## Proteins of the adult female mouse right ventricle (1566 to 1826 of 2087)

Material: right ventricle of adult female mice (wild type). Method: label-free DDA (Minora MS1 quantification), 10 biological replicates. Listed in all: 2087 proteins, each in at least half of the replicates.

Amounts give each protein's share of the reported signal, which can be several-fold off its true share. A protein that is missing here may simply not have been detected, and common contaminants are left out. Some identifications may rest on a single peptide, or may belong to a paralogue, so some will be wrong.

- Coactosin-like protein (Cotl1) [Q9CQI6]: 3.5 ppm
- Nuclear protein localization protein 4 homolog (Nploc4) [P60670]: 3.4 ppm
- Inositol polyphosphate 1-phosphatase (Inpp1) [P49442]: 3.4 ppm
- U6 snRNA-associated Sm-like protein LSm8 (Lsm8) [A0A0N4SUZ3]: 3.4 ppm
- ELAV-like protein 1 (Elavl1) [P70372]: 3.4 ppm
- Carboxypeptidase N subunit 2 (Cpn2) [Q9DBB9]: 3.4 ppm
- Immunoglobulin heavy constant gamma 3 (Ighg3) [A0A1Y7VJN6]: 3.4 ppm
- General vesicular transport factor p115 (Uso1) [Q9Z1Z0]: 3.4 ppm
- Heat shock protein beta-3 (Hspb3) [Q9QZ57]: 3.4 ppm
- Methylmalonic aciduria type A homolog, mitochondrial (Mmaa) [Q8C7H1]: 3.4 ppm
- Large ribosomal subunit protein mL50 (Mrpl50) [Q8VDT9]: 3.4 ppm
- OX-2 membrane glycoprotein (Cd200) [O54901]: 3.4 ppm
- Indolethylamine N-methyltransferase (Inmt) [P40936]: 3.4 ppm
- Septin 11, isoform CRA_b (Sept11) [A0A0J9YUL3]: 3.4 ppm
- Chromobox protein homolog 1 (Cbx1) [P83917]: 3.4 ppm
- Major vault protein (Mvp) [E9Q3X0]: 3.4 ppm
- Hepatoma-derived growth factor (Hdgf) [P51859]: 3.3 ppm
- Rho guanine nucleotide exchange factor 28 (Arhgef28) [P97433]: 3.3 ppm
- Lysozyme C-2 (Lyz2) [P08905]: 3.3 ppm
- Surfeit locus protein 1 (Surf1) [P09925]: 3.3 ppm
- V-type proton ATPase catalytic subunit A (Atp6v1a) [P50516]: 3.3 ppm
- Eukaryotic translation initiation factor 3 subunit H (Eif3h) [Q91WK2]: 3.2 ppm
- Phosphopentomutase (Pgm2) [Q7TSV4]: 3.2 ppm
- FAD synthase (Flad1) [Q8R123]: 3.2 ppm
- Calcium/calmodulin-dependent protein kinase type II subunit gamma (Camk2g) [Q923T9]: 3.2 ppm
- Mitogen-activated protein kinase (Mapk3) [D3Z3G6]: 3.2 ppm
- Acetyl-CoA carboxylase 2 (Acacb) [E9Q4Z2]: 3.2 ppm
- Protein transport protein Sec31A (Sec31a) [Q3UPL0]: 3.2 ppm
- Large ribosomal subunit protein uL1m (Mrpl1) [Q99N96]: 3.2 ppm
- Large ribosomal subunit protein mL65 (Mrps30) [Q9D0G0]: 3.2 ppm
- Triadin (Trdn) [E9Q9K5]: 3.2 ppm
- MAP7 domain-containing protein 1 (Map7d1) [A2AJI0]: 3.2 ppm
- ATP-binding cassette sub-family D member 3 (Abcd3) [P55096]: 3.2 ppm
- Periostin (Postn) [Q62009]: 3.1 ppm
- Proteasomal ubiquitin receptor ADRM1 (Adrm1b) [A0A0A6YVU8]: 3.1 ppm
- H-2 class I histocompatibility antigen, Q10 alpha chain (H2-Q10) [P01898]: 3.1 ppm
- Phytanoyl-CoA dioxygenase domain-containing protein 1 (Phyhd1) [A0A0R4J137]: 3.1 ppm
- Caldesmon 1 (Cald1) [E9QA16]: 3.1 ppm
- Synaptic vesicle membrane protein VAT-1 homolog (Vat1) [Q62465]: 3.1 ppm
- Serine/threonine-protein phosphatase CPPED1 (Cpped1) [Q8BFS6]: 3.1 ppm
- Protein FMC1 homolog (Fmc1) [Q9CR13]: 3.1 ppm
- Guanine nucleotide-binding protein G(o) subunit alpha (Gnao1) [P18872]: 3.1 ppm
- 5'-nucleotidase domain-containing protein 3 (Nt5dc3) [Q3UHB1]: 3.1 ppm
- Mitochondrial fission factor (Mff) [E0CYB9]: 3.1 ppm
- m-AAA protease-interacting protein 1, mitochondrial (Maip1) [Q8BHE8]: 3 ppm
- Proteasome adapter and scaffold protein ECM29 (Ecpas) [Q6PDI5]: 3 ppm
- Putative mitochondrial transporter UCP3 (Ucp3) [P56501]: 3 ppm
- HEAT repeat-containing 1 (Heatr1) [G3X9B1]: 3 ppm
- Large ribosomal subunit protein uL22m (Mrpl22) [Q8BU88]: 3 ppm
- Dimethylaniline monooxygenase [N-oxide-forming] 2 (Fmo2) [Q8K2I3]: 3 ppm
- Cytoplasmic dynein 1 light intermediate chain 2 (Dync1li2) [Q6PDL0]: 3 ppm
- Hematopoietic progenitor cell antigen CD34 (Cd34) [Q64314]: 3 ppm
- Ragulator complex protein LAMTOR2 (Lamtor2) [Q9JHS3]: 3 ppm
- Eukaryotic translation initiation factor 2 subunit 1 (Eif2s1) [Q6ZWX6]: 3 ppm
- Probable ATP-dependent RNA helicase DDX6 (Ddx6) [P54823]: 3 ppm
- Actin-like protein 6A (Actl6a) [Q9Z2N8]: 3 ppm
- Protein CEBPZOS (Cebpzos) [Q8BTE5]: 2.9 ppm
- Gamma-synuclein (Sncg) [Q9Z0F7]: 2.9 ppm
- Immunoglobulin heavy variable 1-39 (Ighv1-39) [A0A075B5V5]: 2.9 ppm
- ER membrane protein complex subunit 1 (Emc1) [Q8C7X2]: 2.9 ppm
- NLR family member X1 (Nlrx1) [Q3TL44]: 2.9 ppm
- Predicted gene, 32742 (Gm32742) [A0A1B0GT42]: 2.9 ppm
- Haloacid dehalogenase-like hydrolase domain-containing 5 (Hdhd5) [Q91WM2]: 2.9 ppm
- Redox-regulatory protein FAM213A (Fam213a) [Q3U125]: 2.9 ppm
- Leucine--tRNA ligase, cytoplasmic (Lars1) [Q8BMJ2]: 2.9 ppm
- Large ribosomal subunit protein bL28m (Mrpl28) [Q9D1B9]: 2.9 ppm
- Eukaryotic translation initiation factor 4 gamma 1 (Eif4g1) [Q6NZJ6]: 2.9 ppm
- Sodium/potassium-transporting ATPase subunit beta-3 (Atp1b3) [P97370]: 2.9 ppm
- Prostaglandin-H2 D-isomerase (Ptgds) [O09114]: 2.8 ppm
- Large ribosomal subunit protein uL24m (Mrpl24) [Q9CQ06]: 2.8 ppm
- Guanine nucleotide-binding protein G(q) subunit alpha (Gnaq) [P21279]: 2.8 ppm
- Nesprin-1 (Syne1) [Q6ZWR6]: 2.8 ppm
- Neurobeachin-like 1 (Nbeal1) [E9PYP2]: 2.8 ppm
- Protein S100-A13 (S100a13) [A0A0A0MQ90]: 2.8 ppm
- 28 kDa heat- and acid-stable phosphoprotein (Pdap1) [Q3UHX2]: 2.8 ppm
- Myotilin (Myot) [Q9JIF9]: 2.8 ppm
- Mitochondrial import inner membrane translocase subunit Tim22 (Timm22) [Q9CQ85]: 2.8 ppm
- ATP-dependent RNA helicase A (Dhx9) [E9QNN1]: 2.8 ppm
- Actin-related protein 2/3 complex subunit (Arpc1b) [Q91Z25]: 2.8 ppm
- Adenine phosphoribosyltransferase (Aprt) [P08030]: 2.8 ppm
- Vacuolar protein sorting-associated protein 26A (Vps26a) [P40336]: 2.8 ppm
- X-prolyl aminopeptidase (Aminopeptidase P) 1, soluble, isoform CRA_b (Xpnpep1) [Q3UE92]: 2.7 ppm
- Small ribosomal subunit protein uS9m (Mrps9) [Q9D7N3]: 2.7 ppm
- Complement component 9 (C9) [A0A0R4J032]: 2.7 ppm
- Ras-related protein Rab-6A (Rab6a) [P35279]: 2.7 ppm
- Ubiquitin-fold modifier 1 (Ufm1) [P61961]: 2.7 ppm
- Deoxynucleoside triphosphate triphosphohydrolase SAMHD1 (Samhd1) [Q60710]: 2.7 ppm
- 26S proteasome non-ATPase regulatory subunit 5 (Psmd5) [Q8BJY1]: 2.7 ppm
- Small ribosomal subunit protein uS2m (Mrps2) [Q924T2]: 2.7 ppm
- Podocalyxin (Podxl) [Q9R0M4]: 2.7 ppm
- LIM and calponin homology domains-containing protein 1 (Limch1) [Q3UH68]: 2.7 ppm
- Lysocardiolipin acyltransferase 1 (Lclat1) [Q3UN02]: 2.7 ppm
- Galactose-1-phosphate uridylyltransferase (Galt) [Q03249]: 2.7 ppm
- Platelet glycoprotein Ib alpha chain (Gp1ba) [O35930]: 2.7 ppm
- Large ribosomal subunit protein bL19m (Mrpl19) [Q9D338]: 2.7 ppm
- Guanine nucleotide-binding protein G(I)/G(S)/G(O) subunit gamma-2 (Gng2) [P63213]: 2.7 ppm
- 6-pyruvoyl tetrahydrobiopterin synthase (Pts) [Q9R1Z7]: 2.7 ppm
- Large ribosomal subunit protein eL29 (Rpl29) [P47915]: 2.7 ppm
- Protein phosphatase methylesterase 1 (Ppme1) [Q8BVQ5]: 2.6 ppm
- Complement component receptor 1-like protein (Cr1l) [Q64735]: 2.6 ppm
- Ectonucleoside triphosphate diphosphohydrolase 1 (Entpd1) [Q8CDV7]: 2.6 ppm
- Gm5239 [D3YYZ2]: 2.6 ppm
- Inter-alpha trypsin inhibitor, heavy chain 2 (Itih2) [G3X977]: 2.6 ppm
- GTPase NRas (Nras) [P08556]: 2.6 ppm
- AP1AR (Ap1ar) [E9PYF7]: 2.6 ppm
- Na(+)/H(+) exchange regulatory cofactor NHE-RF (Slc9a3r2) [A0A0R4IZX2]: 2.6 ppm
- Eukaryotic translation initiation factor 3 subunit G (Eif3g) [Q9Z1D1]: 2.6 ppm
- Crk-like protein (Crkl) [P47941]: 2.6 ppm
- E3 ubiquitin-protein ligase TRIM33 (Trim33) [Q99PP7]: 2.6 ppm
- Calcium-binding protein 39 (Cab39) [Q06138]: 2.6 ppm
- CD151 antigen (Cd151) [O35566]: 2.5 ppm
- Eukaryotic translation initiation factor 3 subunit L (Eif3l) [Q8QZY1]: 2.5 ppm
- cAMP-dependent protein kinase inhibitor gamma (Pkig) [O70139]: 2.5 ppm
- Mitochondrial chaperone BCS1 (Bcs1l) [Q9CZP5]: 2.5 ppm
- Large ribosomal subunit protein eL28 (Rpl28) [P41105]: 2.5 ppm
- COP9 signalosome complex subunit 6 (Cops6) [O88545]: 2.5 ppm
- LSM4 homolog, U6 small nuclear RNA associated (S. cerevisiae), isoform CRA_b (Lsm4) [Q9CY46]: 2.5 ppm
- Ribosome-releasing factor 2, mitochondrial (Gfm2) [Q8R2Q4]: 2.5 ppm
- Unconventional myosin-XVIIIa (Myo18a) [E9QAX2]: 2.5 ppm
- Aminopeptidase N (Anpep) [P97449]: 2.5 ppm
- Fascin (Fscn1) [Q61553]: 2.5 ppm
- Ragulator complex protein LAMTOR1 (Lamtor1) [Q9CQ22]: 2.5 ppm
- Twinfilin-2 (Twf2) [Q9Z0P5]: 2.4 ppm
- Sperm-associated antigen 7 (Spag7) [Q7TNE3]: 2.4 ppm
- Quinone oxidoreductase (Cryz) [P47199]: 2.4 ppm
- Leukocyte elastase inhibitor A (Serpinb1a) [Q9D154]: 2.4 ppm
- LYR motif-containing protein 4 (Lyrm4) [Q8K215]: 2.4 ppm
- Endophilin-B1 (Sh3glb1) [A0A0G2JEC4]: 2.4 ppm
- Stomatin (Stom) [P54116]: 2.4 ppm
- Neudesin (Nenf) [Q9CQ45]: 2.4 ppm
- NADPH--cytochrome P450 reductase (Por) [P37040]: 2.4 ppm
- Apoptotic chromatin condensation inducer in the nucleus (Acin1) [Q9JIX8]: 2.4 ppm
- ATP-sensitive inward rectifier potassium channel 11 (Kcnj11) [Q61743]: 2.4 ppm
- Paralemmin-1 (Palm) [Q9Z0P4]: 2.4 ppm
- Microtubule-associated protein 1 light chain 3 beta (Map1lc3b) [Q9CQV6]: 2.4 ppm
- Adhesion G-protein coupled receptor G4 (Adgrg4) [B7ZCC9]: 2.4 ppm
- Ubiquitin-like FUBI-ribosomal protein eS30 fusion protein (Fau) [P62862]: 2.3 ppm
- Drebrin-like protein (Dbnl) [Q62418]: 2.3 ppm
- Syntaxin-7 (Stx7) [O70439]: 2.3 ppm
- Cysteine and glycine-rich protein 2 (Csrp2) [P97314]: 2.3 ppm
- Acid ceramidase (Asah1) [Q9WV54]: 2.3 ppm
- Rho-related GTP-binding protein RhoC (Rhoc) [Q62159]: 2.3 ppm
- Complement C4-B (C4b) [P01029]: 2.3 ppm
- BRI3-binding protein (Bri3bp) [Q8BXV2]: 2.3 ppm
- Transferrin receptor protein 1 (Tfrc) [Q62351]: 2.3 ppm
- Small ribosomal subunit protein eS24 (Rps24) [P62849]: 2.3 ppm
- Catenin delta-1 (Ctnnd1) [E9Q8Z8]: 2.3 ppm
- Gpsn2 protein (Tecr) [Q52L67]: 2.3 ppm
- Surfeit locus protein 4 (Surf4) [Q64310]: 2.3 ppm
- Large ribosomal subunit protein uL14m (Mrpl14) [Q9D1I6]: 2.3 ppm
- Mitochondrial Rho GTPase 1 (Rhot1) [Q8BG51]: 2.3 ppm
- Guanylate-binding protein 2 (Gbp2) [Q9Z0E6]: 2.3 ppm
- Small nuclear ribonucleoprotein F (Snrpf) [P62307]: 2.2 ppm
- Vacuolar ATPase assembly integral membrane protein Vma21 (Vma21) [Q78T54]: 2.2 ppm
- Large ribosomal subunit protein mL42 (Mrpl42) [Q9CPV3]: 2.2 ppm
- Mitochondrial import inner membrane translocase subunit Tim29 (Timm29) [Q8BGX2]: 2.2 ppm
- Thioredoxin domain-containing protein 5 (Txndc5) [Q91W90]: 2.2 ppm
- Peptidyl-prolyl cis-trans isomerase FKBP8 (Fkbp8) [O35465]: 2.2 ppm
- Peptidyl-tRNA hydrolase 2, mitochondrial (Ptrh2) [Q8R2Y8]: 2.2 ppm
- Beta-Ala-His dipeptidase (Cndp1) [A0A0R4J0V0]: 2.2 ppm
- Serine/arginine-rich splicing factor 3 (Srsf3) [P84104]: 2.2 ppm
- RNA-binding protein 3 (Rbm3) [Q8BG13]: 2.2 ppm
- Iron-sulfur cluster transfer protein NUBPL (Nubpl) [Q9CWD8]: 2.2 ppm
- Ataxin-10 (Atxn10) [P28658]: 2.2 ppm
- Sarcospan (Sspn) [Q3TRE0]: 2.2 ppm
- NEDD8-activating enzyme E1 catalytic subunit (Uba3) [Q8C878]: 2.2 ppm
- Non-histone chromosomal protein HMG-17 (Hmgn2) [F6W687]: 2.2 ppm
- Acidic leucine-rich nuclear phosphoprotein 32 family member B (Anp32b) [Q9EST5]: 2.2 ppm
- Eukaryotic translation initiation factor 3 subunit D (Eif3d) [O70194]: 2.2 ppm
- Signal transducer and activator of transcription 3 (Stat3) [P42227]: 2.2 ppm
- Glutamine--tRNA ligase (Qars1) [Q8BML9]: 2.1 ppm
- Ubiquitin carboxyl-terminal hydrolase 9X (Usp9x) [P70398]: 2.1 ppm
- Methionine aminopeptidase 1 (Metap1) [Q8BP48]: 2.1 ppm
- DNA fragmentation factor subunit alpha (Dffa) [O54786]: 2.1 ppm
- RasGAP-activating-like protein 1 (Rasal1) [Q9Z268]: 2.1 ppm
- Neutral alpha-glucosidase AB (Ganab) [Q8BHN3]: 2.1 ppm
- Immunoglobulin-binding protein 1 (Igbp1) [Q61249]: 2.1 ppm
- TOM1-like protein 2 (Tom1l2) [Q5SRX1]: 2.1 ppm
- Inosine-5'-monophosphate dehydrogenase 2 (Impdh2) [P24547]: 2.1 ppm
- Myotubularin (Mtm1) [Q9Z2C5]: 2.1 ppm
- Proline-rich basic protein 1 (Prob1) [A0A087WR45]: 2 ppm
- Phospholipid phosphatase 1 (Plpp1) [Q61469]: 2 ppm
- NAD-dependent protein deacetylase sirtuin-3 (Sirt3) [Q8R104]: 2 ppm
- Large ribosomal subunit protein bL20m (Mrpl20) [Q9CQL4]: 2 ppm
- Cell adhesion molecule CEACAM1 (Ceacam1) [P31809]: 2 ppm
- Small ribosomal subunit protein eS21 (Rps21) [Q9CQR2]: 2 ppm
- Protein phosphatase 1 regulatory subunit 3A (Ppp1r3a) [Q99MR9]: 2 ppm
- Small ribosomal subunit protein mS27 (Mrps27) [Q8BK72]: 2 ppm
- Protein C10 (Grcc10) [O35127]: 2 ppm
- Heterogeneous nuclear ribonucleoprotein A0 (Hnrnpa0) [Q9CX86]: 2 ppm
- U6 snRNA-associated Sm-like protein LSm2 (Lsm2) [O35901]: 2 ppm
- Small ribosomal subunit protein uS14 (Rps29) [P62274]: 2 ppm
- Tripartite motif-containing 55 (Trim55) [G3X8Y1]: 2 ppm
- Small ribosomal subunit protein mS40 (Mrps18b) [Q99N84]: 2 ppm
- Coronin-6 (Coro6) [Q920M5]: 2 ppm
- Xaa-Arg dipeptidase (Pm20d2) [A3KG59]: 2 ppm
- ATPase GET3 (Get3) [O54984]: 1.9 ppm
- Prefoldin subunit 4 (Pfdn4) [Q3UWL8]: 1.9 ppm
- Creatine kinase U-type, mitochondrial (Ckmt1) [P30275]: 1.9 ppm
- Metallothionein-1 (Mt1) [P02802]: 1.9 ppm
- Alpha-parvin (Parva) [Q9EPC1]: 1.9 ppm
- Fructose-bisphosphate aldolase (Aldoart1) [A6ZI46]: 1.9 ppm
- Importin-7 (Ipo7) [Q9EPL8]: 1.9 ppm
- 28S ribosomal protein S29, mitochondrial (Dap3) [G3X9M0]: 1.9 ppm
- Complement component C1q receptor (Cd93) [O89103]: 1.9 ppm
- Carbonyl reductase [NADPH] 2 (Cbr2) [P08074]: 1.9 ppm
- UDP-glucose:glycoprotein glucosyltransferase 1 (Uggt1) [Q6P5E4]: 1.9 ppm
- Translocon-associated protein subunit alpha (Ssr1) [A0A286YCG8]: 1.9 ppm
- Large ribosomal subunit protein bL32m (Mrpl32) [Q9DCI9]: 1.9 ppm
- Phospholipid phosphatase 3 (Plpp3) [Q99JY8]: 1.9 ppm
- DNA damage-binding protein 1 (Ddb1) [Q3U1J4]: 1.9 ppm
- Protein FAM98A (Fam98a) [Q3TJZ6]: 1.9 ppm
- Lipoyl synthase, mitochondrial (Lias) [Q99M04]: 1.9 ppm
- Erlin-2 (Erlin2) [Q8BFZ9]: 1.8 ppm
- Zinc-alpha-2-glycoprotein (Azgp1) [Q64726]: 1.8 ppm
- FAST kinase domain-containing protein 4 (Tbrg4) [Q91YM4]: 1.8 ppm
- Large ribosomal subunit protein mL40 (Mrpl40) [Q9Z2Q5]: 1.8 ppm
- Cysteine and histidine-rich domain-containing protein 1 (Chordc1) [Q9D1P4]: 1.8 ppm
- F-actin-capping protein subunit alpha-1 (Capza1) [P47753]: 1.8 ppm
- Golgi to ER traffic protein 4 homolog (Get4) [Q9D1H7]: 1.8 ppm
- Actin-related protein 2/3 complex subunit 4 (Arpc4) [P59999]: 1.8 ppm
- Mitochondrial import inner membrane translocase subunit TIM16 (Pam16) [Q9CQV1]: 1.8 ppm
- Protein farnesyltransferase/geranylgeranyltransferase type-1 subunit alpha (Fnta) [Q61239]: 1.8 ppm
- Programmed cell death protein 6 (Pdcd6) [P12815]: 1.8 ppm
- BRO1 domain-containing protein BROX (Brox) [Q8K2Q7]: 1.8 ppm
- Nebulin-related-anchoring protein (Nrap) [Q80XB4]: 1.7 ppm
- Glutathione S-transferase Mu 4 (Gstm4) [Q8R5I6]: 1.7 ppm
- Stomatin-like protein 2, mitochondrial (Stoml2) [Q99JB2]: 1.7 ppm
- Plastin-2 (Lcp1) [Q61233]: 1.7 ppm
- Ethylmalonyl-CoA decarboxylase (Echdc1) [Q9D9V3]: 1.7 ppm
- Bone marrow stromal antigen 2 (Bst2) [Q8R2Q8]: 1.7 ppm
- Dual specificity mitogen-activated protein kinase kinase 1 (Map2k1) [P31938]: 1.7 ppm
- Myosin-3 (Myh3) [P13541]: 1.7 ppm
- Vesicle-trafficking protein SEC22b (Sec22b) [O08547]: 1.7 ppm
- PH domain leucine-rich repeat-containing protein phosphatase 1 (Phlpp1) [Q8CHE4]: 1.7 ppm
- Trans-L-3-hydroxyproline dehydratase (L3hypdh) [Q9CXA2]: 1.7 ppm
- Mitogen-activated protein kinase 14 (Mapk14) [P47811]: 1.7 ppm
- NADPH:adrenodoxin oxidoreductase, mitochondrial (Fdxr) [Q61578]: 1.6 ppm
- Protein LYRIC (Mtdh) [Q80WJ7]: 1.6 ppm
- Protein ABHD14B (Abhd14b) [E9QN99]: 1.6 ppm
- Citrate synthase (Csl) [Q80X68]: 1.6 ppm
- Phosphoribosyl pyrophosphate synthetase 1-like 3 (Prps1l3) [G3UXL2]: 1.6 ppm
- Mitochondrial import inner membrane translocase subunit TIM23 (Gm10273) [Q9CXU4]: 1.6 ppm
- Methyltransferase hypoxia-inducible domain-containing 1 (Methig1) [Q76I26]: 1.6 ppm
- STE20-like serine/threonine-protein kinase (Slk) [O54988]: 1.6 ppm
- AMMECR1-like protein (Ammecr1l) [Q8JZZ6]: 1.6 ppm
- CYFIP-related Rac1 interactor B (Cyrib) [Q921M7]: 1.6 ppm
- CAAX prenyl protease 1 homolog (Zmpste24) [Q80W54]: 1.5 ppm
- COP9 signalosome complex subunit 8 (Cops8) [Q8VBV7]: 1.5 ppm
- Striatin-interacting protein 1 (Strip1) [Q8C079]: 1.5 ppm
- Flotillin 2, isoform CRA_a (Flot2) [Q5SS83]: 1.5 ppm
- Signal sequence receptor, delta (Ssr4) [Q9D8L3]: 1.5 ppm
- AP-2 complex subunit mu (Ap2m1) [P84091]: 1.5 ppm
- Cilia- and flagella-associated protein 221 (Cfap221) [A9Q751]: 1.5 ppm
- Mitofusin-2 (Mfn2) [Q80U63]: 1.5 ppm
- N-acetyl-D-glucosamine kinase (Nagk) [Q9D997]: 1.5 ppm
- SUMO-activating enzyme subunit 1 (Sae1) [Q9R1T2]: 1.5 ppm
- Alpha-soluble NSF attachment protein (Napa) [Q9DB05]: 1.5 ppm
- Protein phosphatase 1 regulatory subunit 12C (Ppp1r12c) [Q3UMT1]: 1.5 ppm
- Multifunctional methyltransferase subunit TRM112-like protein (Trmt112) [Q9DCG9]: 1.5 ppm
- Serine/arginine-rich splicing factor 7 (Srsf7) [Q8BL97]: 1.5 ppm